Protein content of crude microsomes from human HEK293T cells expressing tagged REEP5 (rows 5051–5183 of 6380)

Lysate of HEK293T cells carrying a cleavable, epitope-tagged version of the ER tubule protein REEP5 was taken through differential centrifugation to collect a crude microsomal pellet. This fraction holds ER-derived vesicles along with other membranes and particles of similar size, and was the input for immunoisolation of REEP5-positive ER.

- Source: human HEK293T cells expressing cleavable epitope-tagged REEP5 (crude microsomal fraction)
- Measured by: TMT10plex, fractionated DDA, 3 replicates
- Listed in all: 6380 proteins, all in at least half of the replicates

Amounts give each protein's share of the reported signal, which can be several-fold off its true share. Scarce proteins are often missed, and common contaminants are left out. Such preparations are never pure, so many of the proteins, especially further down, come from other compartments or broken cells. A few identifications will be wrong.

5051. TNS3 Tensin-3 [Q68CZ2]  6.6 ppm, annotated in: cell junction and focal adhesion
5052. DCAF5 DDB1- and CUL4-associated factor 5 [Q96JK2]  6.6 ppm
5053. DOHH Deoxyhypusine hydroxylase [Q9BU89]  6.6 ppm
5054. NDOR1 NADPH-dependent diflavin oxidoreductase 1 [Q9UHB4]  6.6 ppm, annotated in: cytoplasm and perinuclear region
5055. EYA3 Protein phosphatase EYA3 [Q99504]  6.6 ppm, annotated in: cytoplasm and nucleus
5056. NEU3 Sialidase-3 [Q9UQ49]  6.6 ppm, annotated in: cell membrane and membrane
5057. MED15 Mediator of RNA polymerase II transcription subunit 15 [Q96RN5]  6.6 ppm, annotated in: cytoplasm and nucleus
5058. LRFN1 Leucine-rich repeat and fibronectin type III domain-containing protein 1 [Q9P244]  6.6 ppm, annotated in: membrane and synapse
5059. PLAT Tissue-type plasminogen activator [P00750]  6.5 ppm, annotated in: secreted and extracellular space
5060. ZNF761 Zinc finger protein 761 [Q86XN6]  6.5 ppm, annotated in: nucleus
5061. OXR1 Oxidation resistance protein 1 [Q8N573]  6.5 ppm, annotated in: mitochondrion
5062. NDEL1 Nuclear distribution protein nudE-like 1 [Q9GZM8]  6.5 ppm, annotated in: cytoplasm and cytoskeleton
5063. PTER N-acetyltaurine hydrolase [Q96BW5]  6.5 ppm, annotated in: cytoplasm and cytosol
5064. PGBD5 PiggyBac transposable element-derived protein 5 [Q8N414]  6.5 ppm, annotated in: nucleus
5065. PLD1 Phospholipase D1 [Q13393]  6.5 ppm, annotated in: cytoplasm and perinuclear region
5066. OTULINL Inactive ubiquitin thioesterase OTULINL [Q9NUU6]  6.5 ppm, annotated in: cytoplasm and endoplasmic reticulum
5067. GNPTG N-acetylglucosamine-1-phosphotransferase subunit gamma [Q9UJJ9]  6.5 ppm, annotated in: secreted and Golgi
5068. EDEM1 ER degradation-enhancing alpha-mannosidase-like protein 1 [Q92611]  6.5 ppm, annotated in: endoplasmic reticulum
5069. KHNYN Protein KHNYN [O15037]  6.5 ppm
5070. TRAFD1 TRAF-type zinc finger domain-containing protein 1 [O14545]  6.5 ppm
5071. PRMT7 Protein arginine N-methyltransferase 7 [Q9NVM4]  6.5 ppm, annotated in: cytoplasm and cytosol
5072. UPF3A Regulator of nonsense transcripts 3A [Q9H1J1]  6.5 ppm, annotated in: nucleus and cytoplasm
5073. AFF4 AF4/FMR2 family member 4 [Q9UHB7]  6.5 ppm, annotated in: nucleus and chromosome
5074. CALCOCO2 Calcium-binding and coiled-coil domain-containing protein 2 [Q13137]  6.5 ppm, annotated in: cytoplasm and perinuclear region
5075. CHCHD4 Mitochondrial intermembrane space import and assembly protein 40 [Q8N4Q1]  6.5 ppm, annotated in: mitochondrion
5076. E2F4 Transcription factor E2F4 [Q16254]  6.5 ppm, annotated in: nucleus
5077. WNK3 Serine/threonine-protein kinase WNK3 [Q9BYP7]  6.5 ppm, annotated in: cytoplasm
5078. EMB Embigin [Q6PCB8]  6.4 ppm, annotated in: cell membrane and synapse
5079. BECN1 Beclin-1 [Q14457]  6.4 ppm, annotated in: cytoplasm and Golgi
5080. MRFAP1 MORF4 family-associated protein 1 [Q9Y605]  6.4 ppm, annotated in: nucleus and cytoplasm
5081. MFSD14B Hippocampus abundant transcript-like protein 1 [Q5SR56]  6.4 ppm, annotated in: membrane
5082. ZNF644 Zinc finger protein 644 [Q9H582]  6.4 ppm, annotated in: nucleus
5083. NECTIN3 Nectin-3 [Q9NQS3]  6.4 ppm, annotated in: cell membrane and postsynaptic cell membrane
5084. DDX11L8 Putative ATP-dependent DNA helicase DDX11-like protein 8 [A8MPP1]  6.4 ppm, annotated in: nucleus and nucleolus
5085. ZNF616 Zinc finger protein 616 [Q08AN1]  6.4 ppm, annotated in: nucleus
5086. MED10 Mediator of RNA polymerase II transcription subunit 10 [Q9BTT4]  6.4 ppm, annotated in: nucleus
5087. SEMA4D Semaphorin-4D [Q92854]  6.4 ppm, annotated in: cell membrane
5088. TTL Tubulin--tyrosine ligase [Q8NG68]  6.4 ppm
5089. CBLL1 E3 ubiquitin-protein ligase Hakai [Q75N03]  6.4 ppm, annotated in: nucleus and nucleoplasm
5090. EHBP1 EH domain-binding protein 1 [Q8NDI1]  6.4 ppm, annotated in: cytoplasm and membrane
5091. ZBTB9 Zinc finger and BTB domain-containing protein 9 [Q96C00]  6.3 ppm, annotated in: nucleus
5092. TFE3 Transcription factor E3 [P19532]  6.3 ppm, annotated in: cytoplasm and cytosol
5093. PHC1 Polyhomeotic-like protein 1 [P78364]  6.3 ppm, annotated in: nucleus
5094. ZFYVE9 Zinc finger FYVE domain-containing protein 9 [O95405]  6.3 ppm, annotated in: cytoplasm and early endosome membrane
5095. KTI12 Protein KTI12 homolog [Q96EK9]  6.3 ppm
5096. DVL3 Segment polarity protein dishevelled homolog DVL-3 [Q92997]  6.3 ppm, annotated in: cytoplasm
5097. EBF3 Transcription factor COE3 [Q9H4W6]  6.3 ppm, annotated in: nucleus
5098. TTC7A Tetratricopeptide repeat protein 7A [Q9ULT0]  6.3 ppm, annotated in: cytoplasm and cell membrane
5099. ZNF234 Zinc finger protein 234 [Q14588]  6.3 ppm, annotated in: nucleus
5100. NEK7 Serine/threonine-protein kinase Nek7 [Q8TDX7]  6.3 ppm, annotated in: nucleus and cytoplasm
5101. CCDC97 Coiled-coil domain-containing protein 97 [Q96F63]  6.3 ppm, annotated in: nucleus
5102. MTHFSD Methenyltetrahydrofolate synthase domain-containing protein [Q2M296]  6.3 ppm
5103. KIF22 Kinesin-like protein KIF22 [Q14807]  6.3 ppm, annotated in: nucleus and cytoplasm
5104. PPP1R13L RelA-associated inhibitor [Q8WUF5]  6.2 ppm, annotated in: cytoplasm and nucleus
5105. WDR73 Integrator complex assembly factor WDR73 [Q6P4I2]  6.2 ppm, annotated in: cytoplasm and cytoskeleton
5106. WDR83 WD repeat domain-containing protein 83 [Q9BRX9]  6.2 ppm, annotated in: cytoplasm and lysosome
5107. SMG7 Nonsense-mediated mRNA decay factor SMG7 [Q92540]  6.2 ppm, annotated in: cytoplasm and nucleus
5108. RING1 E3 ubiquitin-protein ligase RING1 [Q06587]  6.2 ppm, annotated in: nucleus
5109. GTF2IRD1 General transcription factor II-I repeat domain-containing protein 1 [Q9UHL9]  6.2 ppm, annotated in: nucleus
5110. NELFE Negative elongation factor E [P18615]  6.2 ppm, annotated in: nucleus and chromosome
5111. ZC3H3 Zinc finger CCCH domain-containing protein 3 [Q8IXZ2]  6.2 ppm, annotated in: nucleus
5112. COA7 Cytochrome c oxidase assembly factor 7 [Q96BR5]  6.2 ppm, annotated in: mitochondrion
5113. NDRG1 Protein NDRG1 [Q92597]  6.2 ppm, annotated in: cytoplasm and cytosol
5114. RBL1 Retinoblastoma-like protein 1 [P28749]  6.2 ppm, annotated in: nucleus
5115. PITPNC1 Cytoplasmic phosphatidylinositol transfer protein 1 [Q9UKF7]  6.2 ppm, annotated in: cytoplasm
5116. MIDEAS Mitotic deacetylase-associated SANT domain protein [Q6PJG2]  6.2 ppm, annotated in: nucleus
5117. WDR17 WD repeat-containing protein 17 [Q8IZU2]  6.2 ppm
5118. SCLY Selenocysteine lyase [Q96I15]  6.2 ppm, annotated in: cytoplasm and cytosol
5119. FNBP1 Formin-binding protein 1 [Q96RU3]  6.2 ppm, annotated in: cytoplasm and cytoskeleton
5120. HERC4 Probable E3 ubiquitin-protein ligase HERC4 [Q5GLZ8]  6.1 ppm, annotated in: cytoplasm and cytosol
5121. BMP2K BMP-2-inducible protein kinase [Q9NSY1]  6.1 ppm, annotated in: nucleus
5122. PFKFB4 6-phosphofructo-2-kinase/fructose-2,6-bisphosphatase 4 [Q16877]  6.1 ppm
5123. CERCAM Inactive glycosyltransferase 25 family member 3 [Q5T4B2]  6.1 ppm, annotated in: endoplasmic reticulum
5124. GALNT16 Polypeptide N-acetylgalactosaminyltransferase 16 [Q8N428]  6.1 ppm, annotated in: Golgi
5125. CIAO3 Cytosolic iron-sulfur assembly component 3 [Q9H6Q4]  6.1 ppm
5126. EPS8 Epidermal growth factor receptor kinase substrate 8 [Q12929]  6.1 ppm, annotated in: cytoplasm and cell cortex
5127. PRORP Mitochondrial ribonuclease P catalytic subunit [O15091]  6.1 ppm, annotated in: mitochondrion
5128. C9orf72 Guanine nucleotide exchange factor C9orf72 [Q96LT7]  6.1 ppm, annotated in: cytoplasm and nucleus
5129. SSBP3 Single-stranded DNA-binding protein 3 [Q9BWW4]  6.1 ppm, annotated in: nucleus
5130. CLP1 Polyribonucleotide 5'-hydroxyl-kinase Clp1 [Q92989]  6.1 ppm, annotated in: nucleus
5131. DDX59 Probable ATP-dependent RNA helicase DDX59 [Q5T1V6]  6.1 ppm, annotated in: cytoplasm and nucleus
5132. GPCPD1 Glycerophosphocholine phosphodiesterase GPCPD1 [Q9NPB8]  6.1 ppm, annotated in: cytoplasm and cytosol
5133. SLC27A3 Long-chain fatty acid transport protein 3 [Q5K4L6]  6.1 ppm, annotated in: mitochondrion
5134. DYNC2I1 Cytoplasmic dynein 2 intermediate chain 1 [Q8WVS4]  6.1 ppm, annotated in: cell projection and cilium
5135. AKT1 RAC-alpha serine/threonine-protein kinase [P31749]  6 ppm, annotated in: cytoplasm and nucleus
5136. FAM83D Protein FAM83D [Q9H4H8]  6 ppm, annotated in: cytoplasm and cytoskeleton
5137. MLYCD Malonyl-CoA decarboxylase, mitochondrial [O95822]  6 ppm, annotated in: cytoplasm and mitochondrion
5138. ZFHX3 Zinc finger homeobox protein 3 [Q15911]  6 ppm, annotated in: nucleus and cytoplasm
5139. NDUFV1 NADH dehydrogenase [ubiquinone] flavoprotein 1, mitochondrial [P49821]  6 ppm, annotated in: mitochondrion
5140. SYDE2 Rho GTPase-activating protein SYDE2 [Q5VT97]  6 ppm
5141. WHAMM WASP homolog-associated protein with actin, membranes and microtubules [Q8TF30]  6 ppm, annotated in: cytoplasm and endoplasmic reticulum
5142. NPHP3 Nephrocystin-3 [Q7Z494]  6 ppm, annotated in: cell projection and cilium
5143. ABT1 Activator of basal transcription 1 [Q9ULW3]  6 ppm, annotated in: nucleus and nucleolus
5144. HSCB Iron-sulfur cluster co-chaperone protein HscB [Q8IWL3]  6 ppm, annotated in: cytoplasm and mitochondrion
5145. SMARCAL1 SWI/SNF-related matrix-associated actin-dependent regulator of chromatin subfamily A-like protein 1 [Q9NZC9]  6 ppm, annotated in: nucleus
5146. PJA2 E3 ubiquitin-protein ligase Praja-2 [O43164]  6 ppm, annotated in: cytoplasm and cell membrane
5147. SMC1B Structural maintenance of chromosomes protein 1B [Q8NDV3]  6 ppm, annotated in: nucleus and chromosome
5148. PDZRN3 E3 ubiquitin-protein ligase PDZRN3 [Q9UPQ7]  6 ppm, annotated in: synapse and cytoplasm
5149. ZNF398 Zinc finger protein 398 [Q8TD17]  6 ppm, annotated in: nucleus
5150. ZNF45 Zinc finger protein 45 [Q02386]  6 ppm, annotated in: nucleus
5151. PATJ InaD-like protein [Q8NI35]  6 ppm, annotated in: cell junction and tight junction
5152. TTI2 TELO2-interacting protein 2 [Q6NXR4]  6 ppm
5153. SECISBP2 Selenocysteine insertion sequence-binding protein 2 [Q96T21]  6 ppm, annotated in: nucleus and mitochondrion
5154. PTPN9 Tyrosine-protein phosphatase non-receptor type 9 [P43378]  6 ppm, annotated in: cytoplasm
5155. MRPL4 Large ribosomal subunit protein uL4m [Q9BYD3]  5.9 ppm, annotated in: mitochondrion
5156. SHPRH E3 ubiquitin-protein ligase SHPRH [Q149N8]  5.9 ppm
5157. BAP1 Ubiquitin carboxyl-terminal hydrolase BAP1 [Q92560]  5.9 ppm, annotated in: cytoplasm and nucleus
5158. DTNBP1 Dysbindin [Q96EV8]  5.9 ppm, annotated in: cytoplasm and cytoplasmic vesicle membrane
5159. FEM1A Protein fem-1 homolog A [Q9BSK4]  5.9 ppm, annotated in: mitochondrion and cytoplasm
5160. SLC9A7 Sodium/hydrogen exchanger 7 [Q96T83]  5.9 ppm, annotated in: Golgi and recycling endosome membrane
5161. SPOUT1 28S rRNA (uridine-N(3))-methyltransferase [Q5T280]  5.9 ppm, annotated in: cytoplasm and cytoskeleton
5162. MTPAP Poly(A) RNA polymerase, mitochondrial [Q9NVV4]  5.9 ppm, annotated in: cytoplasm and mitochondrion
5163. KCMF1 E3 ubiquitin-protein ligase KCMF1 [Q9P0J7]  5.9 ppm, annotated in: cytoplasm and late endosome
5164. CDC45 Cell division control protein 45 homolog [O75419]  5.9 ppm, annotated in: nucleus and chromosome
5165. EML3 Echinoderm microtubule-associated protein-like 3 [Q32P44]  5.9 ppm, annotated in: cytoplasm and cytoskeleton
5166. RAB20 Ras-related protein Rab-20 [Q9NX57]  5.9 ppm, annotated in: Golgi and cytoplasmic vesicle
5167. GSTM2 Glutathione S-transferase Mu 2 [P28161]  5.9 ppm, annotated in: cytoplasm
5168. VPS13B Intermembrane lipid transfer protein VPS13B [Q7Z7G8]  5.9 ppm, annotated in: recycling endosome membrane and cytoplasmic vesicle
5169. TMEM59 Transmembrane protein 59 [Q9BXS4]  5.9 ppm, annotated in: late endosome membrane and lysosome
5170. BAG1 BAG family molecular chaperone regulator 1 [Q99933]  5.9 ppm, annotated in: nucleus and cytoplasm
5171. ZNF703 Zinc finger protein 703 [Q9H7S9]  5.9 ppm, annotated in: nucleus and cytoplasm
5172. MLST8 Target of rapamycin complex subunit LST8 [Q9BVC4]  5.9 ppm, annotated in: lysosome and cytoplasm
5173. GCAT 2-amino-3-ketobutyrate coenzyme A ligase, mitochondrial [O75600]  5.9 ppm, annotated in: mitochondrion and nucleus
5174. TIPIN TIMELESS-interacting protein [Q9BVW5]  5.9 ppm, annotated in: cytoplasm and nucleus
5175. COQ9 Ubiquinone biosynthesis protein COQ9, mitochondrial [O75208]  5.8 ppm, annotated in: mitochondrion
5176. ENTPD5 Nucleoside diphosphate phosphatase ENTPD5 [O75356]  5.8 ppm, annotated in: endoplasmic reticulum and secreted
5177. ARHGAP8 Rho GTPase-activating protein 8 [P85298]  5.8 ppm
5178. ASXL2 Putative Polycomb group protein ASXL2 [Q76L83]  5.8 ppm, annotated in: nucleus
5179. NUDT4B Diphosphoinositol polyphosphate phosphohydrolase NUDT4B [A0A024RBG1]  5.8 ppm, annotated in: cytoplasm
5180. S100A11 Protein S100-A11 [P31949]  5.8 ppm, annotated in: cytoplasm and nucleus
5181. MAGED4 Melanoma-associated antigen D4 [Q96JG8]  5.8 ppm
5182. AKT3 RAC-gamma serine/threonine-protein kinase [Q9Y243]  5.8 ppm, annotated in: nucleus and cytoplasm
5183. TIMM17B Mitochondrial import inner membrane translocase subunit Tim17-B [O60830]  5.8 ppm, annotated in: mitochondrion